== hsp-43 – SHSP domain-containing protein, Caenorhabditis elegans ==

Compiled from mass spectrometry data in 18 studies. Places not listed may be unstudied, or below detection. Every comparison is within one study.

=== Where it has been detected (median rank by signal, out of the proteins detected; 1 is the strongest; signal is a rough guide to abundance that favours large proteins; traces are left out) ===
adult worm | rank 370 of 1900 (1 study)
whole body | rank 850 of 5100 (4 studies, 790 to 2100)
whole organism | rank 1000 of 3800 (7 studies, 120 to 1800)
whole animal | rank 1100 of 4300 (3 studies, 910 to 1200)
young adult | rank 2900 of 4900 (1 study)

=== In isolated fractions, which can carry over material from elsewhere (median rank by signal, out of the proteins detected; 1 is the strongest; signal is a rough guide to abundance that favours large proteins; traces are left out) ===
whole animal, insoluble fraction | rank 650 of 3900 (1 study)

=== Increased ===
adult day 10 vs adult day 1 — single whole adult Caenorhabditis elegans worms — 14-fold (n=10)
adult day 5 vs adult day 1 — single whole adult Caenorhabditis elegans worms — 8.3-fold (n=11)
adult day 10 vs adult day 5 — single whole adult Caenorhabditis elegans worms — 1.6-fold (n=10)
UV-B (60 mJ/cm2, 6 h) vs mock treatment — whole L1 larvae of Caenorhabditis elegans (wild type N2) — 1.6-fold (n=5)
UV-B (60 mJ/cm2, 6 h) vs mock treatment — whole L1 larvae of Caenorhabditis elegans lin-52(n771) mutants — 1.7-fold (n=5)
day 6 vs day 0, wild type — insoluble protein aggregates from Caenorhabditis elegans — 11-fold (n=3)
day 5 vs day 1 of adulthood, wild type — whole adult C. elegans worms — 1.6-fold (n=4)
day 15 vs day 1 of adulthood, wild type — whole adult C. elegans worms — 2-fold (n=4)
tif-1A RNAi vs control RNAi at adult day 12 — whole adult Caenorhabditis elegans worms fed E. coli HT115 — 1.7-fold (n=5)
adult day 12 vs adult day 2, both control RNAi — whole adult Caenorhabditis elegans worms fed E. coli HT115 — 3.9-fold (n=5)

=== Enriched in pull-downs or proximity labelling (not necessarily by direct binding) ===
GS::RPM-1 (wild-type or ligase-dead) pull-down vs GS::GFP pull-down — mixed-stage Caenorhabditis elegans whole-animal lysates, GS-tag affinity purifications — 4.1-fold (n=6)